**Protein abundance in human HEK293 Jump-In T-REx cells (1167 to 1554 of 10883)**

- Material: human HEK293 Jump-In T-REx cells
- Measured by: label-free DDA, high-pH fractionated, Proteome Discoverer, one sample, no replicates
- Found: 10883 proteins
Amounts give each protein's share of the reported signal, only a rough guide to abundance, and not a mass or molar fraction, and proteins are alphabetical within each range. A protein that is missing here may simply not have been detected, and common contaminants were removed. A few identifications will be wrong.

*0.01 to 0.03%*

- AAAS
- AARS2
- ABCD3
- ACADSB
- ACSL1
- AGK
- AK1
- AKAP13
- ALDH3A2
- ALDH4A1
- ALDH6A1
- AMOT
- ANAPC7
- ANKLE2
- ANXA4
- AP2B1
- AP3S1
- APPL1
- AQR
- ARHGEF1
- ARID1A
- ARPC1B
- ARPC3
- ARPC4
- ATAD1
- ATAD3B
- ATP13A1
- ATP1B3
- ATP5PD
- ATP6V1B2
- ATXN10
- BAG3
- BMS1
- BRD3
- BROX
- CAPN1
- CARS1
- CBS
- CCDC22
- CCDC86
- CDC42BPA
- CDK2
- CEP170
- CFL2
- CHAF1B
- CHD1
- CHD1L
- CHD8
- CIAPIN1
- CIT
- CLASP2
- CLNS1A
- CLPB
- CLPX
- CMBL
- CNPY2
- COPE
- COPS5
- COPS6
- CPOX
- CPSF1
- CPSF3
- CRYZ
- CSRP2
- CTNNB1
- CTNNBL1
- CTR9
- CUL4B
- DBI
- DBNL
- DCAF7
- DCTN4
- DCTPP1
- DDAH1
- DDT
- DDX41
- DDX54
- DDX56
- DHX16
- DHX29
- DHX36
- DICER1
- DLGAP5
- DNAJB1
- DNAJB11
- DNPH1
- DNTTIP2
- DOCK7
- DPP3
- DSG2
- DSTN
- DYNC1LI2
- ECI2
- EFL1
- EHD4
- EIF2B1
- EIF2B3
- EIF3J
- EIF3M
- EIF4A2
- EIF4E
- ELOB
- ERC1
- ERP29
- EXOC4
- EXOC5
- EXOC6
- EXOC7
- FABP5
- FADS2
- FAM98B
- FERMT2
- FHL1
- FKBP8
- FXR2
- GATAD2A
- GCC2
- GEMIN4
- GET3
- GFM1
- GK
- GLDC
- GMDS
- GNB1
- GNL1
- GNS
- GOLGA3
- GOLGA4
- GORASP2
- GPHN
- GPKOW
- GRB2
- GRIPAP1
- GSTK1
- H1-10
- HACD3
- HADH
- HAUS6
- HBS1L
- HDAC1
- HDAC2
- HDGFL2
- HIBCH
- HSPA14
- HSPBP1
- HTATSF1
- IDI1
- ILKAP
- IPO9
- JUP
- KDM1A
- KDM3B
- KIF2A
- KIF4A
- KLC1
- KRR1
- LAMC1
- LRRC40
- LSG1
- LSM4
- LTV1
- LYAR
- M6PR
- MAGOH
- MARCKS
- MCM10
- ME1
- MEPCE
- METAP2
- MLEC
- MMS19
- MMUT
- MRPL15
- MRPL37
- MRPS9
- MTCL1
- MTDH
- MTHFD2
- MTOR
- MYG1
- MYO1D
- MZT1
- NAA25
- NCBP1
- NDC80
- NDUFA10
- NDUFA4
- NDUFA9
- NDUFS3
- NDUFS8
- NDUFV1
- NES
- NHERF1
- NHLRC2
- NIF3L1
- NIFK
- NIPBL
- NIPSNAP1
- NIPSNAP2
- NKRF
- NMT1
- NOL6
- NPLOC4
- NUCB1
- NUDT19
- NUFIP2
- NUP107
- NVL
- OCRL
- OGA
- OGDH
- OPA1
- P3H1
- P4HA1
- P4HA2
- PAK2
- PALLD
- PARD3
- PBRM1
- PDCD5
- PDCD6
- PDE12
- PDLIM7
- PDS5B
- PDXDC1
- PFDN2
- PFDN5
- PGM3
- PGP
- PHF6
- PIK3R4
- PLAA
- PLD3
- PLIN3
- PLRG1
- PLS1
- PLXNB2
- POLD1
- POLE
- POLR2E
- PPIF
- PPP1R10
- PPP1R7
- PPP1R8
- PPP2R2A
- PPP2R5D
- PPWD1
- PRDX5
- PRIM2
- PRKAR1A
- PRP4K
- PRPSAP2
- PSMA4
- PSMB3
- PSMB4
- PTGFRN
- PTK7
- PUM3
- PUS1
- PYCR1
- PYCR2
- RAB18
- RAB1A
- RAC1
- RAE1
- RBM17
- RBM26
- RBM3
- RBM34
- REXO4
- RFC2
- RFC3
- RFC5
- RHOA
- RIF1
- RNF213
- RNPS1
- ROCK1
- RPAP3
- RPL7L1
- RRM2
- RRP1
- RRS1
- RTF1
- SAFB
- SAMHD1
- SAMM50
- SBDS
- SCAMP3
- SCIN
- SCP2
- SCYL2
- SEPHS1
- SEPTIN11
- SF3B6
- SH3GL1
- SIN3A
- SKIC8
- SLC12A2
- SLC16A1
- SLC3A2
- SLIRP
- SMARCA4
- SMARCC1
- SNRPA
- SNRPG
- SNU13
- SNX6
- SOD2
- SPTLC1
- SRBD1
- SRP9
- SRPK1
- SRPRA
- SRPRB
- SRRM1
- SRSF11
- SRSF6
- SSR4
- STAG2
- STXBP2
- STXBP3
- SUCLA2
- SUN2
- SVIL
- SYMPK
- TARDBP
- TASOR2
- TBC1D15
- TBL2
- TCEA1
- TEX10
- TFG
- TFRC
- THOC1
- THOC2
- THOC5
- TIAL1
- TIPRL
- TM9SF3
- TMOD3
- TOMM34
- TOMM40
- TPM3
- TPM4
- TPT1
- TRA2B
- TRAPPC2L
- TRIM4
- TRIP12
- TRMT10C
- TRMT112
- TRMT1L
- TRMT2A
- TSN
- TST
- TUBB2B
- TUBGCP2
- UACA
- UAP1
- UBA3
- UBE2K
- UBR5
- UCHL5
- UFL1
- UGDH
- USP10
- USP24
- UTP14A
- UTP15
- UTP18
- UTP20
- VBP1
- VPS13C
- VPS26A
- VPS4B
- VRK1
- VTA1
- WDR12
- WDR33
- WDR36
- WDR44
- WDR77
- XPO7
- XRCC1
- YY1
- ZNF207
- ZNF598